**Pseudomonas aeruginosa 3-oxoacyl-[acyl-carrier-protein] synthase 2 (fabF2)**

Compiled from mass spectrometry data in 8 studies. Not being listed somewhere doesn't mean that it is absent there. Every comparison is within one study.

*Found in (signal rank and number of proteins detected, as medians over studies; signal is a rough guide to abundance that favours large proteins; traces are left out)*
• cultured cells | rank 1800 of 3800 (7 studies, 910 to 2800)
• cultured cells (Pseudomonas aeruginosa with Pseudomonas phage phiKZ) | rank 1700 of 3000 (2 studies, 1300 to 2200)

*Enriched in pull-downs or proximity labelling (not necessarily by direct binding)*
• streptavidin enrichments of D3 probe-labelled proteins from Pseudomonas aeruginosa PAO1 cells | 20 µM D3 probe enrichment vs DMSO | 3.8x (n=4)
• streptavidin enrichments of D3 probe-labelled proteins from Pseudomonas aeruginosa PAO1 cells | 50 µM D3 probe enrichment vs DMSO | 4.9x (n=4)
• streptavidin enrichments of D3 probe-labelled proteins from Pseudomonas aeruginosa PAO1 cells | 100 µM D3 probe enrichment vs DMSO | 7x (n=4)
• streptavidin enrichments of D3 probe-labelled proteins from Pseudomonas aeruginosa PAO1 cells | 10 µM D3 probe enrichment vs DMSO | 4.8x (n=4)